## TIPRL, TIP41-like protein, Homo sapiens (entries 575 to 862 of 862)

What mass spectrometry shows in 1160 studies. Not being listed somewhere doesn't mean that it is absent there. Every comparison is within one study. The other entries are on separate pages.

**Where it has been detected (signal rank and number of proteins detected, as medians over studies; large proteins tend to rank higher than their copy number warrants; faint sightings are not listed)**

fibroblasts (Homo sapiens with Murine respirovirus) [no. 2700 of 7300 (1 study)]
interventricular septum [no. 2300 of 5400 (1 study)]
high-grade glioma [no. 2100 of 4600 (1 study)]
lung adenocarcinoma cells [no. 2700 of 7100 (2 studies, 2600 to 2800)]
pancreatic islets [no. 2200 of 4700 (3 studies, 2100 to 2800)]
hepatic progenitor cells [no. 1800 of 3400 (1 study)]
A549-hACE2 cells [no. 2600 of 6700 (1 study)]
iPSC-derived macrophages [no. 2100 of 4500 (4 studies, 2100 to 4500)]
heart left ventricle [no. 2400 of 5500 (3 studies, 1900 to 2400)]
HGEK-16 gingival keratinocytes (Homo sapiens with Aggregatibacter aphrophilus) [no. 1800 of 3300 (1 study)]
RPTEC/TERT1 cells [no. 1800 of 3300 (2 studies)]
Panc 10.05 cells [no. 2400 of 5500 (1 study)]
EBC-1 cells [no. 2700 of 7100 (1 study)]
gastric cancer cell lines [no. 2800 of 7500 (1 study)]
MUTZ-3 cells [no. 2100 of 4200 (1 study)]
naive pluripotent stem cells [no. 2100 of 4300 (1 study)]
exocrine pancreas [no. 2500 of 5800 (2 studies, 1800 to 3100)]
MKN cells [no. 1500 of 2200 (1 study)]
AML blasts [no. 2500 of 5800 (2 studies, 2400 to 2500)]
diffuse intrinsic pontine glioma cells [no. 1700 of 2600 (1 study)]
temporal cortex [no. 2300 of 4800 (2 studies, 1700 to 2800)]
mature monocyte-derived dendritic cells [no. 2000 of 3800 (1 study)]
iPSC-derived cardiac cells [no. 2700 of 6800 (1 study)]
A1847 cells [no. 2200 of 4400 (1 study)]
parietal cortex [no. 2000 of 3700 (1 study)]
monocytes [no. 1800 of 3100 (2 studies, 1400 to 2200)]
HGEK-16 gingival keratinocytes [no. 1800 of 3100 (1 study)]
ARPE-19 cells [no. 2700 of 6600 (2 studies, 2400 to 2900)]
H9 embryonic stem cells [no. 2200 of 4600 (1 study)]
soleus muscle [no. 2200 of 4700 (2 studies, 1000 to 3500)]
H1975 cells [no. 1800 of 3000 (1 study)]
esophagus [no. 2500 of 5900 (2 studies, 1900 to 3200)]
SW48 cells [no. 1900 of 3400 (1 study)]
NCI-H23 cells [no. 2400 of 5400 (2 studies, 1600 to 3300)]
HepG2 cells [no. 2800 of 7000 (16 studies, middle half 2300 to 3500)]
fibroblasts [no. 2700 of 6800 (5 studies, 2100 to 3500)]
limbal epithelial stem cells [no. 2100 of 4100 (1 study)]
bone marrow mesenchymal progenitor cells [no. 2000 of 3500 (1 study)]
right atrial appendage [no. 2100 of 3900 (1 study)]
macrophages [no. 2100 of 3900 (1 study)]
monocyte-derived mature dendritic cells (Homo sapiens with Human alphaherpesvirus 1) [no. 2100 of 3900 (1 study)]
teratoma [no. 2000 of 3400 (1 study)]
low-grade serous ovarian carcinoma cell lines [no. 2500 of 5500 (1 study)]
HK-2 cells [no. 2300 of 4600 (2 studies, 2000 to 2600)]
internal thoracic artery endothelial cells [no. 1900 of 3000 (1 study)]
NT2-D1 cells [no. 2300 of 4800 (1 study)]
choroid plexus organoids [no. 2700 of 6300 (1 study)]
DKFZ-BT40 cells [no. 2600 of 5600 (1 study)]
Caki-2 cells [no. 1900 of 3300 (1 study)]
CHLA-266 cells [no. 1800 of 2700 (1 study)]
patient-derived tumoroids [no. 2800 of 6600 (1 study)]
ACHN cells [no. 2000 of 3400 (1 study)]
Hs 578T cells [no. 2600 of 5600 (2 studies, 2500 to 2600)]
HFF-1 cells (Homo sapiens with Human betaherpesvirus 5) [no. 2400 of 5100 (1 study)]
intestinal epithelial cell monolayers [no. 2500 of 5500 (1 study)]
intermediate monocytes [no. 2200 of 4100 (1 study)]
aortic valve [no. 2100 of 3800 (1 study)]
adipocytes [no. 2100 of 3700 (2 studies, 2000 to 2200)]
stem cell-derived cerebral organoids [no. 2600 of 5600 (1 study)]
occipital cortex [no. 2100 of 3800 (1 study)]
kidney cortex [no. 2700 of 6200 (1 study)]
iPSC-derived microglia [no. 2800 of 6500 (3 studies, 1700 to 4400)]
D283 Med cells [no. 3400 of 9600 (1 study)]
kidney tubulointerstitium [no. 2900 of 6800 (1 study)]
DKFZ-BT66 cells [no. 2600 of 5700 (1 study)]
pancreas [no. 2800 of 6200 (3 studies, 2500 to 3200)]
muscle-tendon tissue [no. 1900 of 3000 (1 study)]
skin [no. 2100 of 3700 (7 studies, 1500 to 3000)]
carotid atherosclerotic plaque [no. 2300 of 4400 (1 study)]
adipose tissue mast cells [no. 1900 of 3000 (1 study)]
circulating osteoprogenitor cells [no. 1900 of 2900 (1 study)]
tonsil [no. 2500 of 5000 (1 study)]
iPS cells [no. 3000 of 7100 (2 studies)]
occipital artery [no. 2300 of 4200 (1 study)]
regulatory T cells [no. 2000 of 3100 (1 study)]
iPSC-derived astrocytes [no. 3000 of 6900 (3 studies, 1500 to 4600)]
CD34+ bone marrow cells [no. 2300 of 4100 (1 study)]
hepatocyte-like cells [no. 2100 of 3300 (1 study)]
monocyte-derived mature dendritic cells [no. 2200 of 3900 (1 study)]
iPSC-derived cardiomyocyte differentiation culture [no. 2400 of 4400 (1 study)]
liver [no. 2500 of 4900 (13 studies, middle half 2300 to 2800)]
endometrium [no. 2300 of 4000 (1 study)]
nasal mucosa [no. 2300 of 4000 (1 study)]
medulla oblongata [no. 2000 of 2900 (1 study)]
differentiated neural progenitor cells [no. 2800 of 5900 (1 study)]
H4 neuroglioma cells [no. 2200 of 3500 (1 study)]
myocardium [no. 2000 of 2800 (1 study)]
conventional CD4+ T cells [no. 2000 of 3000 (1 study)]
adipose-derived stem cells [no. 2100 of 3100 (1 study)]
prostate cancer organoids [no. 3100 of 7100 (1 study)]
TIG-3 cells [no. 3000 of 6700 (1 study)]
transplanted colon organoids [no. 2600 of 4700 (1 study)]
astrocytes (Homo sapiens with Severe acute respiratory syndrome coronavirus 2) [no. 2800 of 5600 (1 study)]
temporal artery [no. 2400 of 4200 (1 study)]
pluripotent stem cells [no. 2800 of 5600 (1 study)]
peripheral blood AML blasts [no. 2800 of 5500 (1 study)]
embryoid bodies [no. 3200 of 7200 (1 study)]
kidney organoids [no. 2400 of 3800 (2 studies, 1900 to 2800)]
JJN-3 cells [no. 3500 of 8400 (1 study)]
Huh7 cells (Homo sapiens with SARS coronavirus) [no. 3100 of 6500 (1 study)]
KYSE-270 cells [no. 3500 of 8300 (1 study)]
KM12 cells [no. 2900 of 5500 (2 studies, 2100 to 3700)]
bronchoalveolar lavage fluid [no. 2200 of 3200 (2 studies, 1200 to 3200)]
OCI-Ly1 cells [no. 3500 of 7900 (1 study)]
meibomian gland carcinoma cells [no. 2400 of 3800 (1 study)]
HK-2 cells (Homo sapiens with Severe acute respiratory syndrome coronavirus 2) [no. 2600 of 4300 (1 study)]
hepatocytes [no. 2400 of 3700 (2 studies, 1800 to 3000)]
HFFF-TERT fibroblasts (Homo sapiens with Human betaherpesvirus 5) [no. 3300 of 7000 (2 studies, 3100 to 3500)]
HCT-15 cells [no. 3000 of 5900 (2 studies, 2300 to 3700)]
Huh7 cells (Homo sapiens with MERS coronavirus) [no. 3300 of 6900 (1 study)]
CaOV3 cells [no. 2800 of 5000 (1 study)]
KBM-7 cells [no. 3400 of 7500 (1 study)]
OE33 cells [no. 2700 of 4600 (2 studies, 2000 to 3400)]
ChiPS4 cells [no. 2500 of 3900 (1 study)]
colorectal adenoma [no. 3200 of 6300 (2 studies, 2700 to 3600)]
astrocytes (Homo sapiens with Human immunodeficiency virus 1 with Severe acute respiratory syndrome coronavirus 2) [no. 3000 of 5600 (1 study)]
thyroid gland [no. 2600 of 4100 (2 studies, 2400 to 2800)]
paraganglioma [no. 2400 of 3500 (1 study)]
rectal cancer [no. 2600 of 4000 (1 study)]
A431/CCKBR cells [no. 2500 of 3500 (1 study)]
HSMM-C3 cells [no. 2700 of 4100 (1 study)]
hepatic stellate cells [no. 3400 of 6400 (1 study)]
acute myeloid leukemia cells [no. 2800 of 4300 (1 study)]
MEL202 R625G-DEG cells [no. 3800 of 7900 (1 study)]
proximal tubular epithelial cells [no. 3500 of 6400 (1 study)]
SU.86.86 cells [no. 3900 of 7900 (1 study)]
HepAD38 cells [no. 2900 of 4400 (1 study)]
jejunal enteroids [no. 3700 of 6700 (1 study)]
jejunal enterocytes [no. 3500 of 6200 (1 study)]
HFFF-TERT fibroblasts (Homo sapiens with human cytomegalovirus) [no. 3400 of 5800 (1 study)]
oral squamous cell carcinoma [no. 3100 of 4600 (1 study)]
kidney [no. 3400 of 5400 (2 studies, 2900 to 3900)]
valve interstitial cells [no. 4100 of 7600 (1 study)]
PEO1 cells [no. 3800 of 6300 (1 study)]
jejunal mucosa [no. 4000 of 6400 (1 study)]
cervical squamous cell carcinoma cells [no. 4100 of 6300 (1 study)]
cultured breast cell line [no. 4300 of 6900 (1 study)]
fibroblasts (Homo sapiens with Human betaherpesvirus 5) [no. 4500 of 6900 (1 study)]

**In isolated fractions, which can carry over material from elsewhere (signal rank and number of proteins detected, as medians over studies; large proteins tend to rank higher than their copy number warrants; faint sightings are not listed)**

Kelly cells, plasma membrane [no. 370 of 3400 (1 study)]
IMR-90 cells, soluble fraction [no. 750 of 7100 (1 study)]
MDA-MB-231 cells, sheddome supernatant [no. 470 of 2100 (1 study)]
Man-13 embryonic stem cells, culture medium [no. 500 of 2300 (1 study)]
U937 cells, culture medium [no. 510 of 2100 (1 study)]
HEK293 cells, cytosol [no. 690 of 3500 (1 study)]
NB-EBC1 cells, plasma membrane [no. 850 of 5000 (1 study)]
HEK293F cells, cytoplasm [no. 910 of 5700 (1 study)]
NGP cells, plasma membrane [no. 940 of 5500 (1 study)]
3D bone model, culture medium [no. 620 of 2300 (1 study)]
LS1034 cells, culture medium [no. 980 of 5700 (1 study)]
MDA-MB-231 cells, culture medium [no. 760 of 3000 (1 study)]
iPSC-derived astrocytes, culture medium [no. 790 of 3100 (1 study)]
PANC-1 cells, culture medium [no. 780 of 2800 (1 study)]
neuroblastoma xenograft, plasma membrane [no. 970 of 4400 (1 study)]
MDA-MB-231 cells, cytosol [no. 950 of 4200 (1 study)]
K562 cells, NP-40-soluble fraction [no. 1100 of 5400 (1 study)]
IMR-5 cells, plasma membrane [no. 1000 of 4500 (1 study)]
NBL-S cells, plasma membrane [no. 1100 of 4800 (1 study)]
HUVEC, culture medium [no. 910 of 3100 (1 study)]
engineered vascular tissue, soluble extract [no. 1500 of 8100 (1 study)]
engineered vascular tissue, ECM-enriched extract (guanidine) [no. 1500 of 7800 (1 study)]
fibroblasts, cytosol (Homo sapiens with Murine respirovirus) [no. 1300 of 5900 (1 study)]
Jurkat cells, extracellular vesicles [no. 1200 of 4600 (1 study)]
fibroblasts, cytosol [no. 1400 of 6100 (1 study)]
HEK293 cells, soluble fraction [no. 1100 of 4200 (1 study)]
SH-SY5Y cells, plasma membrane [no. 1200 of 4600 (1 study)]
colorectal cancer organoids, culture medium [no. 1100 of 3700 (1 study)]
HBEC34-KT cells, culture medium [no. 1300 of 5000 (1 study)]
MDA-MB-231 cells, nucleus [no. 1300 of 4600 (1 study)]
Huh7 cells, cytoplasm [no. 1500 of 5700 (1 study)]
SW480 cells, culture medium [no. 1500 of 5100 (1 study)]
naive pluripotent stem cells, chromatin [no. 1700 of 5600 (1 study)]
A549 cells, late endosomes (Homo sapiens with Influenza A virus) [no. 2100 of 7200 (1 study)]

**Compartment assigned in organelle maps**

cytosol [U2OS cells, Flp-In 293 cells, HEK293 cells, SGBS adipocytes, SGBS preadipocytes, iNeurons, HaCaT cells, iPSC-CMs, CFBE41o- cells, A549 cells]

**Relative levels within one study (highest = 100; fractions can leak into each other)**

haematopoietic and lymphoid cancer cell lines 100, skin cancer cell lines 75, kidney cancer cell lines 73, breast cancer cell lines 71, down to esophagus cancer cell lines 38
liver sinusoidal endothelial cells 100, Kupffer cells 74, hepatic stellate cells 46, hepatocytes 10
foreskin fibroblasts 100, embryoid bodies 51, induced pluripotent stem cells 45
RKO cells 100, induced pluripotent stem cells 85, HT-29 cells 56
UT-7 cells 100, PL-21 cells 91, KG-1 cells 88, U-937 cells 84, down to MOLM-13 cells 41
A375 cells 100, G-361 cells 76, RPMI-7951 cells 61, SH-4 cells 51, down to SK-MEL-1 cells 41
TT cells 100, COR-L24 cells 84, KYSE-270 cells 41, SU.86.86 cells 31
U2OS cells 100, HEK293T cells 94, RPE1 cells 81, HCT116 cells 56
HuH-1 cells 100, PLC/PRF/5 cells 90, Hep3B cells 89, HLF cells 86, down to HepG2 cells 35
Jurkat cells 100, K562 cells 70, BLM cells 66, SK-MEL-2 cells 58, down to MCF7 cells 23
HPAC cells 100, MIA PaCa-2 cells 79, AsPC-1 cells 72, SW1990 cells 68, down to Panc 10.05 cells 42
Jurkat cells 100, HEK293 cells 82, A549 cells 72, K562 cells 63, down to MCF7 cells 14
HuH-1 cells 100, PLC/PRF/5 cells 89, Hep3B cells 88, HLF cells 85, down to HepG2 cells 35
JHOC-5 cells 100, A2780 cells 82, NIH:OVCAR-3 cells 82, KURAMOCHI cells 77, down to CaOV3 cells 43
fractions of neural stem cells: cytosol 100, whole 93, nucleus 29
fractions of HEK293T cells: whole 100, microsomes 76, REEP5-positive ER membrane vesicles 52
fractions of HEK293T cells: whole 100, microsomes 61, SEC61b-positive ER membrane vesicles 44

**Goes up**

22Rv1 prostate cancer cells vs benign RWPE-1 cells, both in MEM — human 22Rv1 prostate cancer cells vs human RWPE-1 benign prostate epithelial cells — 1.5-fold (n=3)
SARS-CoV-2 infection (24 h) vs mock — human Calu-3 cells — 1.8-fold (n=3)
day 43 vs day 0 of differentiation — human cerebral organoids derived from stem cells — 1.6-fold (n=4)
day 70 vs day 0 of differentiation — human cerebral organoids derived from stem cells — 2.4-fold (n=4)
day 120 vs day 0 of differentiation — human cerebral organoids derived from stem cells — 2.6-fold (n=4)
neurons vs neural progenitor cells — cortical neurons differentiated from human induced pluripotent stem cells vs neural progenitor cells differentiated from human induced pluripotent stem cells — 3-fold (n=6)
cortical organoids (IDMA medium) vs undifferentiated iPSCs — 10-week cortical organoids differentiated from human induced pluripotent stem cells vs human induced pluripotent stem cells (UCLiOO017-A-1 line) — 6.3-fold (n=3)
cortical organoids (BrainPhys medium) vs undifferentiated iPSCs — 10-week cortical organoids differentiated from human induced pluripotent stem cells vs human induced pluripotent stem cells (UCLiOO017-A-1 line) — 4.6-fold (n=3)
heat shock vs control — crude chromatin fraction of human HEK293 cells — 5.5-fold (n=3)
heat shock followed by recovery vs control — crude chromatin fraction of human HEK293 cells — 4.8-fold (n=3)
MG132 vs DMSO in cysteine-free medium — human HEK293T cells — 1.6-fold (n=4)
HNF4A DNA-binding domain deletion vs wild type, at day 16 — immature hepatocytes (day 16 of differentiation) derived from human embryonic stem cells — 1.6-fold (n=4)
Ngn2-induced neurons (18 days) vs hiPSCs — human hiPSC-derived Ngn2-induced neurons vs human hiPSCs — 2.5-fold (n=2)
day 4 vs day 0 of neuronal differentiation — H9 human embryonic stem cells differentiating into induced neurons by NGN2 induction — 1.5-fold (n=2)
day 6 vs day 0 of neuronal differentiation — H9 human embryonic stem cells differentiating into induced neurons by NGN2 induction — 1.7-fold (n=2)
day 8 vs day 0 of neuronal differentiation — H9 human embryonic stem cells differentiating into induced neurons by NGN2 induction — 2.3-fold (n=2)
day 10 vs day 0 of neuronal differentiation — H9 human embryonic stem cells differentiating into induced neurons by NGN2 induction — 2.4-fold (n=2)
day 12 vs day 0 of neuronal differentiation — H9 human embryonic stem cells differentiating into induced neurons by NGN2 induction — 2.3-fold (n=2)
9 days of differentiation vs undifferentiated iPSCs — human iPSC-derived NGN2-induced glial-free excitatory neurons (igNeurons) differentiated from iPSCs — 2.6-fold (n=3)
day 40 neurons vs undifferentiated iPSCs — human iPSC-derived NGN2-induced glial-free excitatory neurons (igNeurons) differentiated from iPSCs — 4.6-fold (n=3)
day 7 of neuronal induction vs undifferentiated iPSCs — human iPSC-derived cells carrying doxycycline-inducible NGN2, cultured feeder-free — 2.2-fold (n=3)
day 14 of neuronal induction vs undifferentiated iPSCs — human iPSC-derived cells carrying doxycycline-inducible NGN2, cultured feeder-free — 2.5-fold (n=3)
day 60 vs day 5 of maturation, wild type — human iPSC-derived cardiomyocytes — 2.2-fold (n=3)
day 60 vs day 5 of maturation, cTnC D65A mutant — human iPSC-derived cardiomyocytes — 1.6-fold (n=3)
iPSC-derived endothelial cells (day 21) vs undifferentiated iPSCs — human iPSC-derived endothelial cells vs human induced pluripotent stem cells — 2.8-fold (n=3)
day 17 of differentiation vs day 0 — human induced pluripotent stem cells differentiated into keratinocytes in culture — 2-fold (n=5)
day 10 of neuronal differentiation vs undifferentiated iPSCs — human KOLF2.1J iPSCs differentiated into neurons in culture — 2.1-fold (n=5)
day 14 of neuronal differentiation vs undifferentiated iPSCs — human KOLF2.1J iPSCs differentiated into neurons in culture — 2.6-fold (n=5)
day 21 of neuronal differentiation vs undifferentiated iPSCs — human KOLF2.1J iPSCs differentiated into neurons in culture — 2.7-fold (n=5)
day 28 of neuronal differentiation vs undifferentiated iPSCs — human KOLF2.1J iPSCs differentiated into neurons in culture — 2.6-fold (n=5)
day 4 of differentiation vs day 0 iPSCs — human Ff-I01 iPSCs differentiated into hepatocyte-like cells in 2D culture — 1.9-fold (n=2)
hepatocellular carcinoma tumor vs adjacent non-tumor tissue — liver tissue from patients with hepatocellular carcinoma — 1.5-fold (n=124)
hepatocellular carcinoma tumor vs matched adjacent non-tumor tissue — liver tissue of hepatocellular carcinoma patients — 1.8-fold (n=8)
day 15 of differentiation vs day 0, wild type — human LUHMES cells differentiated towards neurons in culture — 2.2-fold (n=3)
day 21 neural stem cells vs day 0 iPSCs — 3D neural stem cell spheroids derived from human SBAD2 iPSCs by neural induction vs human SBAD2 induced pluripotent stem cells — 1.6-fold (n=5)
acinar cell carcinoma vs normal — formalin-fixed paraffin-embedded pancreas tissue from people — 1.8-fold (n=9)
pancreatoblastoma vs normal — formalin-fixed paraffin-embedded pancreas tissue from people — 2-fold (n=9)
differentiated vs undifferentiated, wild type — human SH-SY5Y neuroblastoma cells — 1.6-fold (n=3)
periprosthetic joint infection vs non-infectious arthroplasty failure — sonicate fluid from arthroplasty components removed at revision surgery from people — 3-fold (n=24)
8 days vs 0 min of differentiation — human pluripotent stem cells differentiating into cerebral organoids — 1.3-fold (n=4)

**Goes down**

dBET6-resistant vs parental — human A1847 ovarian cancer cells — 2.1-fold (n=4)
thalidomide-degrader-resistant vs parental — human A1847 ovarian cancer cells — 2.9-fold (n=4)
STM METTL3 inhibitor vs DMSO — cultured human cells — 1.5-fold (n=4)
60 days of differentiation vs undifferentiated stem cells — human neocortex-derived neuroepithelial stem cell cultures — 1.8-fold (n=3)
MRPS27 knockout vs wild type — human HEK293 cells — 1.6-fold (n=4)
serum-free substitute vs fetal bovine serum at seeding, 3 weeks culture — 3D spheroids of primary human hepatocytes — 1.7-fold (n=4)
MG132 (from 2 h after infection) vs no MG132, in vaccinia virus infection at 12 h — human HFFF-TERT fibroblasts — 1.4-fold (n=3)
iPSC 201B7 vs parental dermal fibroblasts — human induced pluripotent stem cells 201B7 vs human dermal fibroblasts HDF1388 in culture — 2.5-fold (n=3)
aneurysm tissue without thrombus vs control aorta — infrarenal abdominal aorta tissue from human adults — 2.9-fold (n=5)
Crohn's disease vs healthy control — intestinal biopsies (ileum or colon) from newly diagnosed, treatment-naive patients and healthy controls — 1.6-fold (n=67)
day 5 vs day 3 of doxycycline-induced NGN3 differentiation — human NGN3-inducible iPSC-derived neurons (NGN3m line) differentiated in culture — 1.5-fold (n=3)
day 11 of differentiation vs day 0 iPSCs — human Ff-I01 iPSCs differentiated into hepatocyte-like cells in 2D culture — 1.5-fold (n=3)
day 13 of differentiation vs day 0 iPSCs — human Ff-I01 iPSCs differentiated into hepatocyte-like cells in 2D culture — 1.5-fold (n=3)
day 17 of differentiation vs day 0 iPSCs — human Ff-I01 iPSCs differentiated into hepatocyte-like cells in 2D culture — 2.8-fold (n=2)
wild-type CXCR4 overexpression vs control — human MDA-MB-231 breast cancer cells — 1.7-fold (n=3)
CAF-induced MDSC vs immature dendritic cells — monocyte-derived myeloid cells from healthy human blood donors — 1.8-fold (n=3)
500 nM brequinar (7 days) vs DMSO — human PaTu-8902 pancreatic cancer cells — 1.4-fold (n=3)
PMA-differentiated M0 macrophages vs undifferentiated THP-1 monocytes — PMA-differentiated human THP-1 macrophages vs human THP-1 cells — 1.8-fold (n=3)
TA shRNA knockdown vs no knockdown, both with doxycycline for 9 days — human WaGa Merkel cell carcinoma cells — 1.8-fold (n=3)

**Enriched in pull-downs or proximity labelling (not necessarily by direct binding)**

FLAG-AK2 pull-down vs empty vector pull-down, both SDA crosslinked in cells — anti-FLAG pull-downs from human 293 cells transfected with FLAG-AK2 vs anti-FLAG pull-downs from human 293 cells transfected with empty vector — 2.2-fold (n=3)
GST-Spike tail (1237-1273) pull-down vs GST alone — glutathione-Sepharose pull-downs from human 293T cell lysate — quantified only in Full tail (n=3)
wild-type Sec61b pull-down with ER stress-inducing drug vs control pull-down — Sec61b pull-downs from human HEK293 cells — 3-fold (n=2)
AGT-Mi-expressing cells vs untransfected cells, anti-AGT pull-down — anti-AGT immunoprecipitates from human HEK293 cells — 2.2-fold (n=3)
GFP-NRBP1 pull-down vs wild-type cells (no GFP), untreated — anti-GFP pull-downs from human HEK293 cells — 2.8-fold (n=5, technical repeats)
BioID2-LRRK2 pull-down vs BioID2 tag alone — BioID2 streptavidin pull-downs from human HEK293T cells — 3.5-fold (n=9)
FLAG-USP19 pull-down vs FLAG-MXRA8 pull-down — anti-FLAG pull-downs from human HEK293T cells — 2.3-fold (n=4)
AXL-BirA-HA pull-down vs BirA-HA alone, both not stimulated — BioID streptavidin pull-downs from human LN229 glioblastoma cells — quantified only in AXL bait (n=3)
NEK5-BioID pull-down vs empty-vector BioID — streptavidin pull-downs of biotinylated proteins from human MCF-10A breast epithelial cells stably expressing BioID fusions — quantified only in NEK5-BioID (n=3)

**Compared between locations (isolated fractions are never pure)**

density fraction 7 (mitochondria-enriched EVs) vs fraction 4 (endo-lysosomal-enriched EVs) — extracellular vesicles isolated by density gradient from postmortem brain tissue of individuals with Alzheimer's disease — 1.8-fold lower (n=8)
density fraction 8 vs fraction 1 — extracellular vesicles isolated by density gradient from postmortem brain tissue of individuals with Alzheimer's disease — 2.4-fold lower (n=5)
nucleus vs cytosol, resting cells — Homo sapiens CD4+ T cells — 5.3-fold lower (n=3)
membrane/organelle fraction vs cytosol, resting cells — Homo sapiens CD4+ T cells — 3.9-fold lower (n=3)
isolated cerebral vessels vs bulk cortical tissue — cortical brain tissue of healthy adult humans — 3.3-fold lower (n=4)
supermeres vs extracellular vesicle pellet, 2D culture — conditioned medium of human DiFi colorectal cancer cells — quantified only in Supermere 2D (n=3)
fibroblasts vs iPSCs — Homo sapiens — 2-fold higher (n=3)
foreskin fibroblasts vs H9 embryonic stem cells — Homo sapiens — 1.6-fold higher (n=3)
foreskin fibroblasts vs HS980 embryonic stem cells — Homo sapiens — 1.4-fold higher (n=3)
nuclear fraction vs cytoplasmic fraction — Homo sapiens HEK293F cells — 2-fold lower (n=4)
microsomes vs cell lysate — human HEK293T cells expressing cleavable epitope-tagged REEP5 — 1.4-fold lower (n=3)
microsomes vs cell lysate — human HEK293T cells expressing cleavable epitope-tagged SEC61b — 1.7-fold lower (n=3)
hepatic stellate cells vs hepatocytes — Homo sapiens — 5-fold higher (n=3)
HepG2 cells vs PH5CH hepatocytes — Homo sapiens — 1.9-fold lower (n=3)
HT-29 cells vs iPSCs — Homo sapiens — 1.4-fold lower (n=3)
HUVECs vs iPSCs — Homo sapiens — 2.1-fold higher (n=3)
hiPS cells vs HEK293 cells, both carrying inducible KRAB-dCas9 — Homo sapiens — 2.8-fold lower (n=3)
neurites vs somata, wild-type ZNF804A — Homo sapiens iPSC-derived cortical neurons — 1.5-fold higher (n=5)
KURAMOCHI vs CAOV3 cells — Homo sapiens — 1.8-fold higher (n=6)
liver sinusoidal endothelial cells vs hepatocytes — Homo sapiens — 10-fold higher (n=3)
nucleus vs whole cell input — human neural stem cells — 3.3-fold lower (n=4)
nucleus vs cytosol — human neural stem cells — 3.5-fold lower (n=4)
hSYN1::dTomato+ neurons vs SOX2::EGFP+ progenitors at day 40 — Homo sapiens — 1.4-fold higher (n=3)
hSYN1::dTomato+ neurons vs SOX2::EGFP+ progenitors at day 60 — Homo sapiens — 1.6-fold higher (n=3)
hSYN1::dTomato+ neurons vs SOX2::EGFP+ progenitors at day 90 — Homo sapiens — 1.7-fold higher (n=3)
hSYN1::dTomato+ neurons vs SOX2::EGFP+ progenitors at day 120 — Homo sapiens — 1.5-fold higher (n=3)
PC3 vs 22RV1 cells, both vehicle controls in full medium — Homo sapiens — 1.5-fold higher (n=2)
extracellular vesicles vs whole cell lysate — Homo sapiens trophectoderm stem cells — 4.6-fold higher (n=6)

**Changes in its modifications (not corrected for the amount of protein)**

K140 acetylation (O75663): HDAC3 knockout with catalytically inactive HDAC3 vs wild type — human HAP1 cells — 1.4-fold lower (n=3)
S265 phosphorylation (O75663): TNF (3 h) vs DMSO vehicle — human U937 cells (control clones) — 3.2-fold higher (n=7)